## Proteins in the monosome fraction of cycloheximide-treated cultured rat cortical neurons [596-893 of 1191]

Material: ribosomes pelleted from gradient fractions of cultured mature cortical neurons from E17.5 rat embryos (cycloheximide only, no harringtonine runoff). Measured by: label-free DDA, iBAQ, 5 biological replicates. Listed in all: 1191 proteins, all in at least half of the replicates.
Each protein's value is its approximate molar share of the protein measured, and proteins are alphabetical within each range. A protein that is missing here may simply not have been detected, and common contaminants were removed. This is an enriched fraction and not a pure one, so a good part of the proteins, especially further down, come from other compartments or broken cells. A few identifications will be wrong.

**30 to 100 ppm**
ACAD9 (Complex I assembly factor ACAD9, mitochondrial): known location: mitochondrion; ACADL (Long-chain specific acyl-CoA dehydrogenase, mitochondrial): known location: mitochondrion; ACOT7 (Cytosolic acyl coenzyme A thioester hydrolase): known location: cytoplasm and cytosol; ACSBG2 (Long-chain-fatty-acid--CoA ligase ACSBG2): known location: cytoplasm and membrane; ACTBL2 (Beta-actin-like protein 2): known location: cytoplasm and cytoskeleton; ACTR1B (Beta-centractin): known location: cytoplasm and cytoskeleton; ADD1 (Alpha-adducin): known location: cytoplasm and cytoskeleton; AHCY (Adenosylhomocysteinase): known location: cytoplasm and melanosome; AIFM1 (Apoptosis-inducing factor 1, mitochondrial): known location: mitochondrion and cytoplasm; ALDH18A1 (Delta-1-pyrroline-5-carboxylate synthase): known location: mitochondrion; ALDH3A2 (Aldehyde dehydrogenase family 3 member A2): known location: microsome membrane and endoplasmic reticulum; AMPD2 (AMP deaminase 2); AMPH (Amphiphysin): known location: cytoplasmic vesicle and secretory vesicle; AP3B2 (AP-3 complex subunit beta-2): known location: cytoplasmic vesicle and clathrin-coated vesicle membrane; AP3D1 (AP-3 complex subunit delta-1): known location: cytoplasm and Golgi; APP (Amyloid-beta precursor protein): known location: cell membrane and membrane; ARF1/ARF3 (ADP-ribosylation factor 1): known location: Golgi and synapse; ARHGDIA (Rho GDP-dissociation inhibitor 1): known location: cytoplasm.
ARHGEF7 (Rho guanine nucleotide exchange factor 7): known location: cell junction and focal adhesion; ARL6IP5 (PRA1 family protein 3): known location: endoplasmic reticulum and cell membrane; ATL1 (Atlastin-1): known location: endoplasmic reticulum and Golgi; ATP6AP1 (V-type proton ATPase subunit S1): known location: endoplasmic reticulum and cytoplasmic vesicle; ATP6AP2 (Renin receptor): known location: endoplasmic reticulum and lysosome; ATP9A (Probable phospholipid-transporting ATPase IIA): known location: early endosome membrane and recycling endosome membrane; ATXN10 (Ataxin-10): known location: cytoplasm and perinuclear region; BTF3 (Transcription factor BTF3): known location: cytoplasm and nucleus; BZW1 (eIF5-mimic protein 2); CAD (Multifunctional protein CAD): known location: cytoplasm and nucleus; CADM2 (Cell adhesion molecule 2): known location: cell membrane and synapse; CADM3 (Cell adhesion molecule 3): known location: cell membrane and cell junction; CAPRIN1 (Caprin-1): known location: cytoplasm and cytoplasmic ribonucleoprotein granule; CARS1 (Cysteine--tRNA ligase, cytoplasmic): known location: cytoplasm; CAVIN1 (Caveolae-associated protein 1): known location: membrane and caveola; CFL2 (Cofilin-2): known location: nucleus and cytoplasm; CHMP4B (Charged multivesicular body protein 4b): known location: cytoplasm and cytosol; CLINT1 (Clathrin interactor 1): known location: cytoplasm and perinuclear region.
CNN3 (Calponin-3); COPS2 (COP9 signalosome complex subunit 2): known location: cytoplasm and nucleus; COPS5 (COP9 signalosome complex subunit 5): known location: cytoplasm and cytosol; CORO1A (Coronin-1A): known location: cytoplasm and cytoskeleton; CPSF6 (Cleavage and polyadenylation specificity factor subunit 6): known location: nucleus and nucleoplasm; CRYAB (Alpha-crystallin B chain): known location: cytoplasm and nucleus; CSE1L (Exportin-2): known location: cytoplasm and nucleus; CSNK2A2 (Casein kinase II subunit alpha'): known location: nucleus and cytoplasm; CTNNA2 (Catenin alpha-2): known location: cell membrane and cytoplasm; CTNNB1 (Catenin beta-1): known location: cytoplasm and nucleus; CYB5A (Cytochrome b5): known location: endoplasmic reticulum and microsome membrane; CYRIA (CYFIP-related Rac1 interactor A): known location: membrane; DCTN4 (Dynactin subunit 4): known location: cytoplasm and cytoskeleton; DCX (Neuronal migration protein doublecortin): known location: cytoplasm and cell projection; DDX1 (ATP-dependent RNA helicase DDX1): known location: nucleus and cytoplasm; DDX19A/DDX19B (ATP-dependent RNA helicase DDX19A): known location: cytoplasm and nucleus; DMXL2 (DmX-like protein 2): known location: cytoplasmic vesicle and secretory vesicle; DNM1 (Dynamin-1): known location: cell membrane and membrane.
DPP6 (A-type potassium channel modulatory protein DPP6): known location: cell membrane; DPYSL4 (Dihydropyrimidinase-related protein 4): known location: cytoplasm; DYNC1I1 (Cytoplasmic dynein 1 intermediate chain 1): known location: cytoplasm and chromosome; DYNC1I2 (Cytoplasmic dynein 1 intermediate chain 2): known location: cytoplasm and cytoskeleton; DYNC1LI2 (Cytoplasmic dynein 1 light intermediate chain 2): known location: cytoplasm and cytoskeleton; EIF2S2 (Eukaryotic translation initiation factor 2 subunit 2): known location: cytoplasm and cytosol; EIF2S3/EIF2S3B (Eukaryotic translation initiation factor 2 subunit 3): known location: cytoplasm and cytosol; EIF3G (Eukaryotic translation initiation factor 3 subunit G): known location: cytoplasm and nucleus; EIF3J (Eukaryotic translation initiation factor 3 subunit J): known location: cytoplasm; EIF4A2/EIF4A1 (Eukaryotic initiation factor 4A-II); ELAVL1 (ELAV-like protein 1): known location: cytoplasm and nucleus; EMC2 (ER membrane protein complex subunit 2): known location: endoplasmic reticulum; EMC7 (Endoplasmic reticulum membrane protein complex subunit 7): known location: endoplasmic reticulum; ENO2 (Gamma-enolase): known location: cytoplasm and cell membrane; ENO3 (Beta-enolase): known location: cytoplasm; ERC2 (ERC protein 2): known location: cytoplasm and synapse; G3BP2 (Ras GTPase-activating protein-binding protein 2): known location: cytoplasm and stress granule; GABARAPL2 (Gamma-aminobutyric acid receptor-associated protein-like 2): known location: cytoplasmic vesicle and autophagosome.
GABBR1 (Gamma-aminobutyric acid type B receptor subunit 1): known location: cell membrane and postsynaptic cell membrane; GABRB3 (Gamma-aminobutyric acid receptor subunit beta-3): known location: postsynaptic cell membrane and cell membrane; GEMIN2 (Gem-associated protein 2): known location: nucleus and gem; GET3 (ATPase GET3): known location: cytoplasm and endoplasmic reticulum; GIT1 (ARF GTPase-activating protein GIT1): known location: cytoplasm and synapse; GNAS (Guanine nucleotide-binding protein G(s) subunit alpha isoforms XLas): known location: cell membrane and apical cell membrane; GPC4 (Glypican-4): known location: cell membrane and secreted; GPD2 (Glycerol-3-phosphate dehydrogenase, mitochondrial): known location: mitochondrion; GPHN (Gephyrin): known location: postsynaptic cell membrane and cell membrane; GPI (Glucose-6-phosphate isomerase): known location: cytoplasm and secreted; GPS1 (COP9 signalosome complex subunit 1): known location: cytoplasm and nucleus; GRIA2 (Glutamate receptor 2): known location: cell membrane and postsynaptic cell membrane; GRIN1 (Glutamate receptor ionotropic, NMDA 1): known location: cell membrane and postsynaptic cell membrane; GRM3 (Metabotropic glutamate receptor 3): known location: cell membrane; GTPBP4 (GTP-binding protein 4): known location: nucleus and nucleolus; H1-0 (Histone H1.0): known location: nucleus and chromosome; HADHA (Trifunctional enzyme subunit alpha, mitochondrial): known location: mitochondrion; HDAC2 (Histone deacetylase 2): known location: nucleus and cytoplasm.
HDLBP (Vigilin): known location: cytoplasm and nucleus; HNRNPA1/HNRNPA1L2 (Heterogeneous nuclear ribonucleoprotein A1): known location: nucleus and cytoplasm; HP1BP3 (Heterochromatin protein 1-binding protein 3): known location: nucleus and chromosome; HSD17B4 (Peroxisomal multifunctional enzyme type 2): known location: peroxisome; HSPA12A (Heat shock 70 kDa protein 12A): known location: cytoplasm and nucleus; HSPA4 (Heat shock 70 kDa protein 4): known location: cytoplasm; HYOU1 (Hypoxia up-regulated protein 1): known location: endoplasmic reticulum; IDH1 (Isocitrate dehydrogenase [NADP] cytoplasmic): known location: cytoplasm and cytosol; IDH2 (Isocitrate dehydrogenase [NADP], mitochondrial): known location: mitochondrion; IDH3B (Isocitrate dehydrogenase [NAD] subunit beta, mitochondrial): known location: mitochondrion; IGSF21 (Immunoglobulin superfamily member 21): known location: postsynaptic cell membrane; KIF5C/KIF5A (Kinesin heavy chain isoform 5C): known location: cytoplasm and cytoskeleton; KLC1 (Kinesin light chain 1): known location: cell projection and growth cone; KPNB1 (Importin subunit beta-1): known location: cytoplasm and nucleus; L1CAM (Neural cell adhesion molecule L1): known location: cell membrane and cell projection; LAP3 (Cytosol aminopeptidase): known location: cytoplasm; LIG3 (DNA ligase 3): known location: mitochondrion and nucleus; LINGO1 (Leucine-rich repeat and immunoglobulin-like domain-containing nogo receptor-interacting protein 1): known location: cell membrane.
LMNA (Prelamin-A/C): known location: nucleus and nucleoplasm; LUC7L2 (Putative RNA-binding protein Luc7-like 2): known location: nucleus and nucleoplasm; LUC7L3 (Luc7-like protein 3): known location: nucleus; MACROH2A1 (Core histone macro-H2A.1): known location: nucleus and chromosome; MAP2 (Microtubule-associated protein 2): known location: cytoplasm and cytoskeleton; MCCC2 (Methylcrotonoyl-CoA carboxylase beta chain, mitochondrial): known location: mitochondrion; MDH1 (Malate dehydrogenase, cytoplasmic): known location: cytoplasm and cytosol; MECP2 (Methyl-CpG-binding protein 2): known location: nucleus; MRPL15 (Large ribosomal subunit protein uL15m): known location: mitochondrion; MRPL2 (Large ribosomal subunit protein uL2m): known location: mitochondrion; MRPL21 (Large ribosomal subunit protein bL21m): known location: mitochondrion; MRPL27 (Large ribosomal subunit protein bL27m): known location: mitochondrion; MRPL30 (Large ribosomal subunit protein uL30m): known location: mitochondrion; MRPL38 (Large ribosomal subunit protein mL38): known location: mitochondrion; MRPS10 (Small ribosomal subunit protein uS10m): known location: mitochondrion; MRPS22 (Small ribosomal subunit protein mS22): known location: mitochondrion; MRTO4 (mRNA turnover protein 4 homolog): known location: nucleus and nucleolus; MSI2 (RNA-binding protein Musashi homolog 2): known location: cytoplasm.
MTCL3 (Microtubule cross-linking factor 3): known location: membrane; MYEF2 (Myelin expression factor 2): known location: nucleus; MYO1B (Unconventional myosin-Ib); MYO1C (Unconventional myosin-Ic): known location: cytoplasm and nucleus; NAPA (Alpha-soluble NSF attachment protein): known location: cell membrane; NCKAP1 (Nck-associated protein 1): known location: cell membrane and cell projection; NDUFS4 (NADH dehydrogenase [ubiquinone] iron-sulfur protein 4, mitochondrial): known location: mitochondrion; NEMF (Ribosome quality control complex subunit NEMF): known location: cytoplasm and cytosol; NMD3 (60S ribosomal export protein NMD3): known location: cytoplasm and nucleus; NNT (NAD(P) transhydrogenase, mitochondrial): known location: mitochondrion; NOB1 (RNA-binding protein NOB1): known location: nucleus; NPTN (Neuroplastin): known location: cell membrane and postsynaptic density; OGDHL (2-oxoglutarate dehydrogenase-like, mitochondrial): known location: mitochondrion; P4HB (Protein disulfide-isomerase): known location: endoplasmic reticulum and melanosome; PABPN1 (Polyadenylate-binding protein 2): known location: nucleus and cytoplasm; PARP1 (Poly [ADP-ribose] polymerase 1): known location: chromosome and nucleus; PC (Pyruvate carboxylase, mitochondrial): known location: mitochondrion; PCBP1 (Poly(rC)-binding protein 1): known location: nucleus and cytoplasm.
PDCD6IP (Programmed cell death 6-interacting protein): known location: cytoplasm and cytosol; PDHX (Pyruvate dehydrogenase protein X component, mitochondrial): known location: mitochondrion; PDIA3 (Protein disulfide-isomerase A3): known location: endoplasmic reticulum and melanosome; PEA15 (Astrocytic phosphoprotein PEA-15): known location: cytoplasm; PGAM5 (Serine/threonine-protein phosphatase PGAM5, mitochondrial): known location: mitochondrion; PHF5A (PHD finger-like domain-containing protein 5A): known location: nucleus; PHKA1 (Phosphorylase b kinase regulatory subunit alpha, skeletal muscle isoform): known location: cell membrane; PLD3 (5'-3' exonuclease PLD3): known location: endoplasmic reticulum and lysosome; PLPP3 (Phospholipid phosphatase 3): known location: cell membrane and basolateral cell membrane; PLXNA4 (Plexin-A4): known location: cell membrane; POR (NADPH--cytochrome P450 reductase): known location: endoplasmic reticulum; PPFIA3 (PTPRF interacting protein alpha 3); PPIB (Peptidyl-prolyl cis-trans isomerase B): known location: virion and endoplasmic reticulum; PPP1R9B (Neurabin-2): known location: cytoplasm and cytoskeleton; PPP2R2A/PPP2R2D (Serine/threonine-protein phosphatase 2A 55 kDa regulatory subunit B alpha isoform); PPP2R5E (Serine/threonine-protein phosphatase 2A 56 kDa regulatory subunit epsilon isoform): known location: cytoplasm; PPP3CA/PPP3CB (Protein phosphatase 3 catalytic subunit alpha): known location: cytoplasm and cell membrane; PRDX4 (Peroxiredoxin-4): known location: cytoplasm and endoplasmic reticulum.
PRKAR1A (cAMP-dependent protein kinase type I-alpha regulatory subunit): known location: cell membrane; PRKAR2A (cAMP-dependent protein kinase type II-alpha regulatory subunit): known location: cytoplasm and cell membrane; PRMT1 (Protein arginine N-methyltransferase 1): known location: nucleus and nucleoplasm; PRPF19 (Pre-mRNA-processing factor 19): known location: nucleus and nucleoplasm; PRPF40A (Pre-mRNA-processing factor 40 homolog A): known location: nucleus; PRPF8 (Pre-mRNA-processing-splicing factor 8): known location: nucleus; PRPSAP2 (Phosphoribosyl pyrophosphate synthase-associated protein 2); PSME1 (Proteasome activator complex subunit 1); PTGES3 (Prostaglandin E synthase 3): known location: cytoplasm; PUF60 (Poly(U)-binding-splicing factor PUF60): known location: nucleus; PURG (Purine-rich element-binding protein gamma): known location: nucleus; RBM39 (RNA-binding protein 39): known location: nucleus; RCN2 (Reticulocalbin-2): known location: endoplasmic reticulum; ROGDI (Protein rogdi homolog): known location: nucleus and presynapse; RRBP1 (Ribosome-binding protein 1): known location: endoplasmic reticulum; RTN4 (Reticulon-4): known location: endoplasmic reticulum and cell membrane; S100A9 (Protein S100-A9): known location: secreted and cytoplasm; SARM1 (NAD(+) hydrolase SARM1): known location: cytoplasm and cell projection.
SEC13 (Protein SEC13 homolog): known location: cytoplasmic vesicle and copii-coated vesicle membrane; SEC31A (Protein transport protein Sec31A): known location: cytoplasm and cytoplasmic vesicle; SF3A1 (Splicing factor 3A subunit 1): known location: nucleus; SF3A3 (Splicing factor 3A subunit 3): known location: nucleus; SF3B1 (Splicing factor 3B subunit 1): known location: nucleus; SF3B3 (Splicing factor 3B subunit 3): known location: nucleus; SF3B6 (Splicing factor 3B subunit 6): known location: nucleus; SFXN5 (Sideroflexin-5): known location: mitochondrion; SH3GLB2 (Endophilin-B2): known location: cytoplasm; SKIC8 (Superkiller complex protein 8): known location: nucleus and cytoplasm; SLC25A11 (Mitochondrial 2-oxoglutarate/malate carrier protein): known location: mitochondrion; SLC25A20 (Mitochondrial carnitine/acylcarnitine carrier protein): known location: mitochondrion; SLC27A1 (Long-chain fatty acid transport protein 1): known location: cell membrane and endomembrane system; SLC8A1 (Sodium/calcium exchanger 1): known location: cell membrane; SMARCC2 (SWI/SNF complex subunit SMARCC2): known location: nucleus; SNAP91 (Clathrin coat assembly protein AP180): known location: cell membrane and membrane; SNCB (Beta-synuclein): known location: cytoplasm; SNRNP200 (U5 small nuclear ribonucleoprotein 200 kDa helicase): known location: nucleus.
SNRNP70 (U1 small nuclear ribonucleoprotein 70 kDa): known location: nucleus and nucleoplasm; SNRPA1 (U2 small nuclear ribonucleoprotein A'): known location: nucleus; SNRPB2 (U2 small nuclear ribonucleoprotein B''): known location: nucleus; SNRPC (U1 small nuclear ribonucleoprotein C): known location: nucleus; SRCIN1 (SRC kinase signaling inhibitor 1): known location: cytoplasm and cytoskeleton; SRP68 (Signal recognition particle subunit SRP68): known location: cytoplasm and nucleus; SRSF10/SRSF12 (Serine/arginine-rich splicing factor 10): known location: nucleus and cytoplasm; SRSF11 (Serine/arginine-rich splicing factor 11): known location: nucleus; SRSF6 (Serine/arginine-rich splicing factor 6): known location: nucleus; STRAP (Serine-threonine kinase receptor-associated protein): known location: cytoplasm and nucleus; STT3A (Dolichyl-diphosphooligosaccharide--protein glycosyltransferase subunit STT3A): known location: endoplasmic reticulum; SYN1 (Synapsin-1): known location: synapse and Golgi; TFRC (Transferrin receptor protein 1): known location: cell membrane and melanosome; THRAP3 (Thyroid hormone receptor-associated protein 3): known location: nucleus and nucleoplasm; TLN2 (Talin-2): known location: cytoplasm and cell junction; TMX4 (Thioredoxin-related transmembrane protein 4): known location: nucleus and endoplasmic reticulum; TPI1 (Triosephosphate isomerase): known location: cytoplasm; TRIM28 (Transcription intermediary factor 1-beta): known location: nucleus.
TSG101 (Tumor susceptibility gene 101 protein): known location: cytoplasm and early endosome membrane; TSN (Translin): known location: cytoplasm and nucleus; TUBGCP2 (Gamma-tubulin complex component 2): known location: cytoplasm and cytoskeleton; TWF1 (Twinfilin-1): known location: cytoplasm and cytoskeleton; U2AF1/U2AF1L4 (Splicing factor U2AF 35 kDa subunit): known location: nucleus; UBA1 (Ubiquitin-like modifier-activating enzyme 1): known location: cytoplasm and mitochondrion; UCHL1 (Ubiquitin carboxyl-terminal hydrolase isozyme L1): known location: cytoplasm and endoplasmic reticulum; USP9X (Ubiquitin carboxyl-terminal hydrolase 9X): known location: cytoplasm and cytosol; VAC14 (Protein VAC14 homolog): known location: endosome membrane and microsome membrane; VAPB (Vesicle-associated membrane protein-associated protein B/C): known location: endoplasmic reticulum; VARS1 (Valine--tRNA ligase); VAT1 (Synaptic vesicle membrane protein VAT-1 homolog): known location: cytoplasm and mitochondrion; VGF (Neurosecretory protein VGF): known location: secreted and cytoplasmic vesicle; VPS26B (Vacuolar protein sorting-associated protein 26B): known location: cytoplasm and membrane; VPS35 (Vacuolar protein sorting-associated protein 35): known location: cytoplasm and membrane; WASF1 (Actin-binding protein WASF1): known location: cytoplasm and cytoskeleton; WDR26 (WD repeat-containing protein 26): known location: cytoplasm and nucleus; WDR7 (WD repeat-containing protein 7).
XPO1 (Exportin-1): known location: cytoplasm and nucleus.

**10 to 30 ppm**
ACACA (Acetyl-CoA carboxylase 1): known location: cytoplasm and cytosol; ACIN1 (Apoptotic chromatin condensation inducer in the nucleus): known location: nucleus and nucleoplasm; ACO2 (Aconitate hydratase, mitochondrial): known location: mitochondrion; ACTL6B (Actin-like protein 6B): known location: nucleus; ARGLU1 (Arginine and glutamate-rich protein 1): known location: nucleus and chromosome; ARPC1B (Actin-related protein 2/3 complex subunit 1B): known location: cytoplasm and cytoskeleton; ATP8A1 (Phospholipid-transporting ATPase IA): known location: cytoplasmic vesicle and secretory vesicle; BCKDK (Branched-chain alpha-ketoacid dehydrogenase kinase): known location: mitochondrion; BLMH (Bleomycin hydrolase): known location: cytoplasm and cytoplasmic granule; CDH2 (Cadherin-2): known location: cell membrane and sarcolemma; CMPK1 (UMP-CMP kinase): known location: nucleus and cytoplasm; COPS7B (COP9 signalosome complex subunit 7b): known location: cytoplasm and nucleus; DDX3X (ATP-dependent RNA helicase DDX3X): known location: cell membrane and nucleus; EIF2S1 (Eukaryotic translation initiation factor 2 subunit 1): known location: cytoplasm and stress granule; ELAVL3 (ELAV-like protein 3); FAM120A (Constitutive coactivator of PPAR-gamma-like protein 1): known location: cytoplasm and cell membrane; FAM120C (Constitutive coactivator of PPAR-gamma-like protein 2).
FARP1 (FERM, ARHGEF and pleckstrin domain-containing protein 1): known location: cell membrane and synapse; FBL (rRNA 2'-O-methyltransferase fibrillarin): known location: nucleus and nucleolus; FSCN1 (Fascin): known location: cytoplasm and cytosol; GATAD2B (Transcriptional repressor p66-beta): known location: nucleus and chromosome; GDAP1L1 (Ganglioside-induced differentiation-associated protein 1-like 1); GOT2 (Aspartate aminotransferase, mitochondrial): known location: mitochondrion and cell membrane; GPD1L (Glycerol-3-phosphate dehydrogenase 1-like protein): known location: cytoplasm; IFRD1 (Interferon-related developmental regulator 1); IGSF3 (Immunoglobulin superfamily member 3): known location: membrane; ITM2C (Integral membrane protein 2C): known location: lysosome and cell membrane; ITPR2 (Inositol 1,4,5-trisphosphate-gated calcium channel ITPR2): known location: endoplasmic reticulum and cytoplasmic vesicle; LAMTOR1 (Ragulator complex protein LAMTOR1): known location: lysosome and late endosome membrane; LAMTOR5 (Ragulator complex protein LAMTOR5): known location: lysosome and cytoplasm; LETM1 (Mitochondrial proton/calcium exchanger protein): known location: mitochondrion; LGI1 (Leucine-rich glioma-inactivated protein 1): known location: secreted and synapse; LPCAT1 (Lysophosphatidylcholine acyltransferase 1): known location: endoplasmic reticulum and Golgi; MINK1/MAP4K4/TNIK (Misshapen-like kinase 1): known location: cytoplasm and postsynaptic density.
MLEC (Malectin): known location: endoplasmic reticulum; MOB4 (MOB-like protein phocein): known location: cytoplasm and perinuclear region; NF1 (Neurofibromin): known location: nucleus and nucleolus; NLGN3 (Neuroligin-3): known location: cell membrane and synapse; NRXN1 (Neurexin-1): known location: presynaptic cell membrane; NUDT21 (Cleavage and polyadenylation specificity factor subunit 5): known location: nucleus and cytoplasm; PCCB (Propionyl-CoA carboxylase beta chain, mitochondrial): known location: mitochondrion; PCDH1 (Protocadherin-1): known location: cell junction and cell membrane; PCM1 (Pericentriolar material 1 protein): known location: cytoplasm and cytoskeleton; PDE2A (cGMP-dependent 3',5'-cyclic phosphodiesterase): known location: cell membrane and mitochondrion; PNN (Pinin): known location: nucleus and cell junction; RALY (RNA-binding protein Raly): known location: nucleus; RAP2A (Ras-related protein Rap-2a): known location: midbody and cell projection; RBM25 (RNA-binding protein 25): known location: nucleus and cytoplasm; RRAS2/RRAS (Ras-related protein R-Ras2): known location: cell membrane and Golgi; SEC61A2 (Protein transport protein Sec61 subunit alpha isoform 2): known location: endoplasmic reticulum; SH3GL2/SH3GL1 (Endophilin-A1): known location: cytoplasm and membrane.
SLC12A5 (Solute carrier family 12 member 5): known location: cell membrane and cell projection; SLC25A13 (Electrogenic aspartate/glutamate antiporter SLC25A13, mitochondrial): known location: mitochondrion; SMARCE1 (SWI/SNF-related matrix-associated actin-dependent regulator of chromatin subfamily E member 1): known location: nucleus; SNRNP40 (U5 small nuclear ribonucleoprotein 40 kDa protein): known location: nucleus; SRP54 (Signal recognition particle subunit SRP54): known location: nucleus and cytoplasm; SRP72 (Signal recognition particle subunit SRP72): known location: cytoplasm and endoplasmic reticulum; STRN4 (Striatin-4): known location: cytoplasm; SYT11 (Synaptotagmin-11): known location: cytoplasmic vesicle membrane and perikaryon; TM9SF3 (Transmembrane 9 superfamily member 3): known location: membrane; TPD52 (Tumor protein D52); UBR4 (E3 ubiquitin-protein ligase UBR4): known location: cytoplasm and cytoskeleton; UPF1 (Regulator of nonsense transcripts 1): known location: cytoplasm and p-body.